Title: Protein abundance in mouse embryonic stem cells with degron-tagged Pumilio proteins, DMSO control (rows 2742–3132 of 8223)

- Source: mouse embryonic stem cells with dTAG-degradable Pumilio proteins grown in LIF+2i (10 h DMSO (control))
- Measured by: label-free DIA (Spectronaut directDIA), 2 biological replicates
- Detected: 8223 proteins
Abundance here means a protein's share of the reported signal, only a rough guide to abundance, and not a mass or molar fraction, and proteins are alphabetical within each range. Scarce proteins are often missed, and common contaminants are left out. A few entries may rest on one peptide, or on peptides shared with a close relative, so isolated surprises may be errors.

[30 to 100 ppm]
- L-aminoadipate-semialdehyde dehydrogenase-phosphopantetheinyl transferase (Aasdhppt)
- Palmitoyl-protein thioesterase ABHD10, mitochondrial (Abhd10)
- Abl interactor 1 (Abi1)
- Acyl-CoA dehydrogenase family member 10 (Acad10)
- Acyl-coenzyme A thioesterase 1 (Acot1)
- Disintegrin and metalloproteinase domain-containing protein 10 (Adam10)
- 2-aminoethanethiol dioxygenase (Ado)
- Protein argonaute-1 (Ago1)
- AH receptor-interacting protein (Aip)
- Succinate-semialdehyde dehydrogenase, mitochondrial (Aldh5a1)
- Alpha-methylacyl-CoA racemase (Amacr)
- N-acetylglucosamine-6-phosphate deacetylase (Amdhd2)
- Anaphase-promoting complex subunit 7 (Anapc7)
- Ankyrin repeat and LEM domain-containing protein 2 (Ankle2)
- AP-3 complex subunit mu-1 (Ap3m1)
- AP-3 complex subunit sigma-1 (Ap3s1)
- MICOS complex subunit Mic27 (Apool)
- ADP-ribosylation factor GTPase-activating protein 1 (Arfgap1)
- ADP-ribosylation factor GTPase-activating protein 2 (Arfgap2)
- Rho GTPase-activating protein 17 (Arhgap17)
- Rho guanine nucleotide exchange factor 1 (Arhgef1)
- AT-rich interactive domain-containing protein 3B (Arid3b)
- E3 ubiquitin-protein ligase ARIH1 (Arih1)
- ADP-ribosylation factor-like protein 8B (Arl8b)
- Armadillo repeat-containing protein 10 (Armc10)
- Actin-related protein 2/3 complex subunit 1A (Arpc1a)
- Histone chaperone ASF1A (Asf1a)
- Outer mitochondrial transmembrane helix translocase (Atad1)
- Endoplasmic reticulum transmembrane helix translocase (Atp13a1)
- V-type proton ATPase subunit C 1 (Atp6v1c1)
- ATP synthase mitochondrial F1 complex assembly factor 1 (Atpaf1)
- Aurora kinase B (Aurkb)
- BAG family molecular chaperone regulator 3 (Bag3)
- BCLAF1 and THRAP3 family member 3 (Bclaf3)
- BEN domain-containing protein 3 (Bend3)
- Bridge-like lipid transfer protein family member 1 (Bltp1)
- Bromodomain-containing protein 3 (Brd3)
- Bromodomain-containing protein 8 (Brd8)
- Mitotic checkpoint serine/threonine-protein kinase BUB1 beta (Bub1b)
- Calpain-5 (Capn5)
- Coiled-coil and C2 domain-containing protein 1B (Cc2d1b)
- Coiled-coil domain-containing protein 86 (Ccdc86)
- CD63 antigen (Cd63)
- Cell division cycle protein 16 homolog (Cdc16)
- Sororin (Cdca5)
- Cell division cycle-associated 7-like protein (Cdca7l)
- Chromatin remodeling regulator CECR2 (Cecr2)
- Chromodomain-helicase-DNA-binding protein 1 (Chd1)
- Serine/threonine-protein kinase Chk2 (Chek2)
- Charged multivesicular body protein 1B1 (Chmp1b1)
- Cytosolic iron-sulfur assembly component 2B (Ciao2b)
- Cold-inducible RNA-binding protein (Cirbp)
- CLIP-associating protein 1 (Clasp1)
- Clathrin light chain B (Cltb)
- N-acylneuraminate cytidylyltransferase (Cmas)
- UMP-CMP kinase (Cmpk1)
- Protein cornichon homolog 4 (Cnih4)
- CCR4-NOT transcription complex subunit 10 (Cnot10)
- CCR4-NOT transcription complex subunit 11 (Cnot11)
- CCR4-NOT transcription complex subunit 8 (Cnot8)
- Conserved oligomeric Golgi complex subunit 7 (Cog7)
- COMM domain-containing protein 2 (Commd2)
- Coatomer subunit zeta-1 (Copz1)
- NADPH-dependent 3-demethoxyubiquinone 3-hydroxylase, mitochondrial (Coq7)
- Ubiquinone biosynthesis protein COQ9, mitochondrial (Coq9)
- Ceruloplasmin (Cp)
- Protein disulfide isomerase Creld1 (Creld1)
- Cysteine-rich protein 2 (Crip2)
- Rootletin (Crocc)
- Cysteine sulfinic acid decarboxylase (Csad)
- Cleavage stimulation factor subunit 2 tau variant (Cstf2t)
- RNA polymerase II subunit A C-terminal domain phosphatase (Ctdp1)
- Catenin alpha-2 (Ctnna2)
- Cullin-5 (Cul5)
- Leydig cell tumor 10 kDa protein homolog (D8Ertd738e)
- Dystroglycan 1 (Dag1)
- Deleted in azoospermia-like (Dazl)
- DDB1- and CUL4-associated factor 1 (Dcaf1)
- DDB1- and CUL4-associated factor 7 (Dcaf7)
- mRNA-decapping enzyme 1A (Dcp1a)
- Dynactin subunit 1 (Dctn1)
- Dynactin subunit 4 (Dctn4)
- Dynactin subunit 5 (Dctn5)
- Dynactin subunit 6 (Dctn6)
- DCN1-like protein 5 (Dcun1d5)
- Derlin-1 (Derl1)
- Deoxyhypusine synthase (Dhps)
- Probable ATP-dependent RNA helicase DHX40 (Dhx40)
- DIS3-like exonuclease 2 (Dis3l2)
- Doublesex- and mab-3-related transcription factor 1 (Dmrt1)
- DnaJ homolog subfamily C member 10 (Dnajc10)
- DnaJ homolog subfamily C member 9 (Dnajc9)
- Deoxyribonuclease-2-alpha (Dnase2)
- 5-hydroxymethyl-dUMP N-hydrolase (Dnph1)
- Deoxyhypusine hydroxylase (Dohh)
- Dihydropyrimidinase-related protein 3 (Dpysl3)
- Desmoglein-2 (Dsg2)
- tRNA-dihydrouridine(47) synthase [NAD(P)(+)]-like (Dus3l)
- Dual specificity protein phosphatase 12 (Dusp12)
- Transcription factor E2F4 (E2f4)
- Enoyl-CoA delta isomerase 2 (Eci2)
- Proteasome adapter and scaffold protein ECM29 (Ecpas)
- Protein ECT2 (Ect2)
- Elongation factor-like GTPase 1 (Efl1)
- Etoposide-induced protein 2.4 (Ei24)
- EARP and GARP complex-interacting protein 1 (Eipr1)
- Very long chain fatty acid elongase 5 (Elovl5)
- Protein 4.1 (Epb41)
- Epidermal growth factor receptor kinase substrate 8 (Eps8)
- Erbin (Erbin)
- 3'-5' exoribonuclease 1 (Eri1)
- Separin (Espl1)
- Protein FAM114A2 (Fam114a2)
- Protein FAM50A (Fam50a)
- Inactive peptidyl-prolyl cis-trans isomerase FKBP6 (Fkbp6)
- Protein farnesyltransferase subunit beta (Fntb)
- 40S small subunit processome assembly factor 1 (Fsaf1)
- Lysosomal alpha-glucosidase (Gaa)
- Glutamine amidotransferase-like class 1 domain-containing protein 3, mitochondrial (Gatd3)
- Lysosomal acid glucosylceramidase (Gba1)
- Glutamate--cysteine ligase catalytic subunit (Gclc)
- Ribosome-releasing factor 2, mitochondrial (Gfm2)
- ADP-ribosylation factor-binding protein GGA3 (Gga3)
- Glucose-induced degradation protein 8 homolog (Gid8)
- DNA replication complex GINS protein PSF1 (Gins1)
- Geminin (Gmnn)
- Guanine nucleotide-binding protein G(i) subunit alpha-3 (Gnai3)
- Guanine nucleotide-binding protein G(I)/G(S)/G(O) subunit gamma-2 (Gng2)
- Dihydroxyacetone phosphate acyltransferase (Gnpat)
- GPN-loop GTPase 1 (Gpn1)
- Glutathione peroxidase 7 (Gpx7)
- Protein C10 (Grcc10)
- Growth hormone-regulated TBC protein 1 (Grtp1)
- General transcription factor IIF subunit 2 (Gtf2f2)
- General transcription factor IIH subunit 2 (Gtf2h2)
- General transcription factor 3C polypeptide 1 (Gtf3c1)
- General transcription factor 3C polypeptide 2 (Gtf3c2)
- General transcription factor 3C polypeptide 5 (Gtf3c5)
- Guanylate kinase (Guk1)
- Very-long-chain (3R)-3-hydroxyacyl-CoA dehydratase 3 (Hacd3)
- Hydroxyacylglutathione hydrolase, mitochondrial (Hagh)
- HCLS1-associated protein X-1 (Hax1)
- Beta-hexosaminidase subunit alpha (Hexa)
- 3-hydroxyisobutyryl-CoA hydrolase, mitochondrial (Hibch)
- Heme oxygenase 2 (Hmox2)
- Histone PARylation factor 1 (Hpf1)
- Heat shock factor-binding protein 1 (Hsbp1)
- Estradiol 17-beta-dehydrogenase 11 (Hsd17b11)
- (3R)-3-hydroxyacyl-CoA dehydrogenase (Hsd17b8)
- Protein HTATIP2 (Htatip2)
- Isoamyl acetate-hydrolyzing esterase 1 homolog (Iah1)
- Little elongation complex subunit 1 (Ice1)
- Gamma-interferon-inducible lysosomal thiol reductase (Ifi30)
- Integrator complex subunit 7 (Ints7)
- Integrator complex subunit 9 (Ints9)
- Iron-sulfur cluster assembly enzyme ISCU (Iscu)
- Interferon-stimulated 20 kDa exonuclease-like 2 (Isg20l2)
- Isochorismatase domain-containing protein 1 (Isoc1)
- Integrin alpha-V (Itgav)
- Influenza virus NS1A-binding protein homolog (Ivns1abp)
- Junction plakoglobin (Jup)
- Lysine-specific demethylase 2A (Kdm2a)
- Lysine-specific demethylase 4A (Kdm4a)
- Lysine-specific demethylase 4C (Kdm4c)
- Kinesin-like protein KIF1C (Kif1c)
- Histone-lysine N-methyltransferase 2B (Kmt2b)
- Kinectin (Ktn1)
- L-2-hydroxyglutarate dehydrogenase, mitochondrial (L2hgdh)
- Left-right determination factor 2 (Lefty2)
- Inner nuclear membrane protein Man1 (Lemd3)
- Galectin-1 (Lgals1)
- Lipoyl synthase, mitochondrial (Lias)
- Leucyl-cystinyl aminopeptidase (Lnpep)
- Lon protease homolog 2, peroxisomal (Lonp2)
- Lysophosphatidylcholine acyltransferase 1 (Lpcat1)
- Lysophospholipid acyltransferase 5 (Lpcat3)
- U6 snRNA-associated Sm-like protein LSm1 (Lsm1)
- Leucine zipper transcription factor-like protein 1 (Lztfl1)
- Microtubule-associated protein 1 light chain 3 beta (Map1lc3b)
- Dual specificity mitogen-activated protein kinase kinase 6 (Map2k6)
- Dual specificity mitogen-activated protein kinase kinase 7 (Map2k7)
- Mitogen-activated protein kinase kinase kinase kinase 4 (Map4k4)
- Cell surface glycoprotein MUC18 (Mcam)
- Malonyl-CoA-acyl carrier protein transacylase, mitochondrial (Mcat)
- Chromatin modification-related protein MEAF6 (Meaf6)
- Mediator of RNA polymerase II transcription subunit 25 (Med25)
- Melanoma inhibitory activity protein 2 (Mia2)
- Transport and Golgi organization protein 1 homolog (Mia3)
- Myeloid leukemia factor 2 (Mlf2)
- CDK-activating kinase assembly factor MAT1 (Mnat1)
- MAGUK p55 subfamily member 7 (Mpp7)
- Myosin phosphatase Rho-interacting protein (Mprip)
- Large ribosomal subunit protein uL16m (Mrpl16)
- Large ribosomal subunit protein bL34m (Mrpl34)
- Large ribosomal subunit protein mL45 (Mrpl45)
- Large ribosomal subunit protein mL53 (Mrpl53)
- Large ribosomal subunit protein mL62 (Mrpl58)
- Small ribosomal subunit protein mS40 (Mrps18b)
- Small ribosomal subunit protein bS21m (Mrps21)
- Small ribosomal subunit protein mS25 (Mrps25)
- Small ribosomal subunit protein uS7m (Mrps7)
- Mdm2-binding protein (Mtbp)
- Myotubularin-related protein 9 (Mtmr9)
- Unconventional myosin-IXb (Myo9b)
- Myoferlin (Myof)
- N-alpha-acetyltransferase 16, NatA auxiliary subunit (Naa16)
- N-alpha-acetyltransferase 30 (Naa30)
- Protein NATD1 (Natd1)
- Nuclear cap-binding protein subunit 2 (Ncbp2)
- Neutral cholesterol ester hydrolase 1 (Nceh1)
- Nuclear receptor coactivator 3 (Ncoa3)
- Nucleoporin NDC1 (Ndc1)
- NADH dehydrogenase [ubiquinone] 1 alpha subcomplex assembly factor 2 (Ndufaf2)
- NADH dehydrogenase [ubiquinone] 1 beta subcomplex subunit 4 (Ndufb4)
- NADH dehydrogenase [ubiquinone] 1 beta subcomplex subunit 8, mitochondrial (Ndufb8)
- Adaptin ear-binding coat-associated protein 2 (Necap2)
- Negative elongation factor A (Nelfa)
- Negative elongation factor B (Nelfb)
- Negative elongation factor D (Nelfcd)
- Negative elongation factor E (Nelfe)
- NHL repeat-containing protein 2 (Nhlrc2)
- NHS-like protein 3 (Nhsl3)
- Deaminated glutathione amidase (Nit1)
- Nucleolar complex protein 3 homolog (Noc3l)
- Nucleolar protein 9 (Nop9)
- NPC intracellular cholesterol transporter 1 (Npc1)
- GTPase NRas (Nras)
- Nuclear receptor-binding protein (Nrbp1)
- Non-structural maintenance of chromosomes element 1 homolog (Nsmce1)
- 28S rRNA (cytosine-C(5))-methyltransferase (Nsun5)
- 7-methylguanosine phosphate-specific 5'-nucleotidase (Nt5c3b)
- Acyl-coenzyme A diphosphatase NUDT19 (Nudt19)
- Bis(5'-nucleosyl)-tetraphosphatase [asymmetrical] (Nudt2)
- Nucleoporin p58/p45 (Nup58)
- NTF2-related export protein 1 (Nxt1)
- Oocyte-expressed protein homolog (Ooep)
- Dynamin-like GTPase OPA1, mitochondrial (Opa1)
- Oxysterol-binding protein-related protein 11 (Osbpl11)
- Oxysterol-binding protein-related protein 8 (Osbpl8)
- Deubiquitinase OTUD6B (Otud6b)
- PAX3- and PAX7-binding protein 1 (Paxbp1)
- Pyruvate carboxylase, mitochondrial (Pc)
- Pericentrin (Pcnt)
- Prenylcysteine oxidase 1 (Pcyox1)
- Programmed cell death protein 2 (Pdcd2)
- Protein disulfide-isomerase A5 (Pdia5)
- Protein pelota homolog (Pelo)
- Peroxisomal membrane protein PEX14 (Pex14)
- Pyroglutamyl-peptidase 1 (Pgpep1)
- GPI-anchor transamidase (Pigk)
- PIH1 domain-containing protein 1 (Pih1d1)
- Phosphatidylserine decarboxylase proenzyme, mitochondrial (Pisd)
- Pyruvate kinase PKLR (Pklr)
- Plakophilin-4 (Pkp4)
- Lysosomal phospholipase A and acyltransferase (Pla2g15)
- 1-phosphatidylinositol 4,5-bisphosphate phosphodiesterase gamma-2 (Plcg2)
- 1-phosphatidylinositol 4,5-bisphosphate phosphodiesterase eta-1 (Plch1)
- Perilipin-2 (Plin2)
- Phospholipid scramblase 1 (Plscr1)
- Plexin-B2 (Plxnb2)
- Bifunctional polynucleotide phosphatase/kinase (Pnkp)
- DNA polymerase beta (Polb)
- DNA-directed RNA polymerase I subunit RPA2 (Polr1b)
- DNA-directed RNA polymerase I subunit RPA43 (Polr1f)
- DNA-directed RNA polymerase II subunit RPB9 (Polr2i)
- DNA-directed RNA polymerase III subunit RPC6 (Polr3f)
- Nuclear envelope pore membrane protein POM 121 (Pom121)
- Peptidyl-prolyl cis-trans isomerase F, mitochondrial (Ppif)
- RING-type E3 ubiquitin-protein ligase PPIL2 (Ppil2)
- Serine/threonine-protein phosphatase 4 regulatory subunit 3A (Ppp4r3a)
- Serine/threonine-protein phosphatase 6 regulatory subunit 3 (Ppp6r3)
- Palmitoyl-protein thioesterase 1 (Ppt1)
- cAMP-dependent protein kinase type II-alpha regulatory subunit (Prkar2a)
- PRKR-interacting protein 1 (Prkrip1)
- Protein arginine N-methyltransferase 3 (Prmt3)
- Protein arginine N-methyltransferase 7 (Prmt7)
- Serine/threonine-protein kinase PRP4 homolog (Prp4k)
- Pre-mRNA-splicing factor 38B (Prpf38b)
- Protein PRRC1 (Prrc1)
- Protein PRRC2A (Prrc2a)
- Peroxiredoxin-like 2A (Prxl2a)
- Homologous-pairing protein 2 homolog (Psmc3ip)
- Proteasome assembly chaperone 3 (Psmg3)
- Proteasome assembly chaperone 4 (Psmg4)
- Tyrosine-protein phosphatase non-receptor type 1 (Ptpn1)
- Tyrosine-protein phosphatase non-receptor type 6 (Ptpn6)
- Securin (Pttg1)
- Transcriptional regulator protein Pur-beta (Purb)
- tRNA pseudouridine synthase Pus10 (Pus10)
- Ester hydrolase C11orf54 homolog (Q91V76)
- Rab GTPase-binding effector protein 2 (Rabep2)
- Probable arginine--tRNA ligase, mitochondrial (Rars2)
- RNA-binding protein 27 (Rbm27)
- RNA-binding protein 42 (Rbm42)
- RNA-binding protein 7 (Rbm7)
- RNA-binding motif, single-stranded-interacting protein 1 (Rbms1)
- RNA-binding motif, single-stranded-interacting protein 2 (Rbms2)
- Reticulocalbin-2 (Rcn2)
- Reticulocalbin-3 (Rcn3)
- Receptor expression-enhancing protein 6 (Reep6)
- DNA-binding protein RFX2 (Rfx2)
- Mitochondrial Rho GTPase 2 (Rhot2)
- Homeobox protein Rhox5 (Rhox5)
- Rhophilin-2 (Rhpn2)
- Serine/threonine-protein kinase RIO2 (Riok2)
- RING-box protein 2 (Rnf7)
- RNA-binding protein Ro60 (RO60)
- Rho-associated protein kinase 2 (Rock2)
- Regulation of nuclear pre-mRNA domain-containing protein 1A (Rprd1a)
- Ras-related GTP-binding protein A (Rraga)
- RWD domain-containing protein 4 (Rwdd4)
- RING1 and YY1-binding protein (Rybp)
- Scaffold attachment factor B2 (Safb2)
- Sterile alpha motif domain-containing protein 1 (Samd1)
- Small COPII coat GTPase SAR1A (Sar1a)
- Protein strawberry notch homolog 1 (Sbno1)
- Lysosome membrane protein 2 (Scarb2)
- Protein transport protein Sec24A (Sec24a)
- Translocation protein SEC62 (Sec62)
- SIN3-HDAC complex-associated factor (Sinhcaf)
- Sodium-coupled neutral amino acid transporter 4 (Slc38a4)
- Sodium- and chloride-dependent taurine transporter (Slc6a6)
- Cationic amino acid transporter 3 (Slc7a3)
- SNARE-associated protein Snapin (Snapin)
- Sorting nexin-6 (Snx6)
- Sorting nexin-9 (Snx9)
- Spermatogenesis-associated serine-rich protein 2 (Spats2)
- Squalene monooxygenase (Sqle)
- Steroid receptor RNA activator 1 (Sra1)
- Proto-oncogene tyrosine-protein kinase Src (Src)
- Splicing regulatory glutamine/lysine-rich protein 1 (Srek1)
- Signal transducing adapter molecule 2 (Stam2)
- Serine/threonine-protein kinase 38 (Stk38)
- Synaptojanin-2-binding protein (Synj2bp)
- Transcription initiation factor TFIID subunit 5 (Taf5)
- Phosphatidate cytidylyltransferase, mitochondrial (Tamm41)
- Protein TANC1 (Tanc1)
- Threonine--tRNA ligase, mitochondrial (Tars2)
- Tubulin-specific chaperone E (Tbce)
- Transducin beta-like protein 2 (Tbl2)
- T-box transcription factor TBX3 (Tbx3)
- Transcription factor A, mitochondrial (Tfam)
- Tuftelin-interacting protein 11 (Tfip11)
- Trimethylguanosine synthase (Tgs1)
- THO complex subunit 7 homolog (Thoc7)
- Transmembrane 9 superfamily member 4 (Tm9sf4)
- Translation machinery-associated protein 16 (Tma16)
- Transmembrane protein 209 (Tmem209)
- Dolichyl-diphosphooligosaccharide--protein glycosyltransferase subunit TMEM258 (Tmem258)
- Transmembrane protein 87A (Tmem87a)
- Proton-transporting V-type ATPase complex assembly regulator TMEM9 (Tmem9)
- Poly [ADP-ribose] polymerase tankyrase-1 (Tnks)
- Target of EGR1 protein 1 (Toe1)
- Mitochondrial import receptor subunit TOM6 homolog (Tomm6)
- Tropomyosin alpha-4 chain (Tpm4)
- E3 ubiquitin-protein ligase TRIM33 (Trim33)
- Tripartite motif-containing protein 43A (Trim43a)
- tRNA (adenine(58)-N(1))-methyltransferase non-catalytic subunit TRM6 (Trmt6)
- Thiosulfate sulfurtransferase (Tst)
- Tetratricopeptide repeat protein 5 (Ttc5)
- Tubulin beta-3 chain (Tubb3)
- Gamma-tubulin complex component 2 (Tubgcp2)
- Speckle targeted PIP5K1A-regulated poly(A) polymerase (Tut1)
- Ubiquitin-conjugating enzyme E2 A (Ube2a)
- Ubiquitin-conjugating enzyme E2 E1 (Ube2e1)
- Ubiquitin-like protein 5 (Ubl5)
- Ubiquilin-4 (Ubqln4)
- E3 ubiquitin-protein ligase UBR3 (Ubr3)
- Ubiquitin carboxyl-terminal hydrolase 19 (Usp19)
- Ubiquitin carboxyl-terminal hydrolase 24 (Usp24)
- U3 small nucleolar RNA-associated protein 14 homolog B (Utp14b)
- Protein virilizer homolog (Virma)
- Vacuolar protein sorting-associated protein 51 homolog (Vps51)
- Vacuolar protein sorting-associated protein VTA1 homolog (Vta1)
- von Willebrand factor A domain-containing protein 5A (Vwa5a)
- WASH complex subunit 4 (Washc4)
- WD repeat-containing protein 48 (Wdr48)
- ATPase WRNIP1 (Wrnip1)
- Protein YIPF5 (Yipf5)
- Synaptobrevin homolog YKT6 (Ykt6)
- YLP motif-containing protein 1 (Ylpm1)
- Zinc finger and BTB domain-containing protein 44 (Zbtb44)
- Protein archease (Zbtb8os)
- Zinc finger CCHC domain-containing protein 10 (Zcchc10)
- AN1-type zinc finger protein 6 (Zfand6)
- Zinc finger protein 219 (Znf219)
- Zinc finger protein 281 (Znf281)
- Zinc finger protein 296 (Znf296)
- Zinc finger protein 516 (Znf516)
- Zinc finger and SCAN domain-containing protein 10 (Zscan10)
- Centromere/kinetochore protein zw10 homolog (Zw10)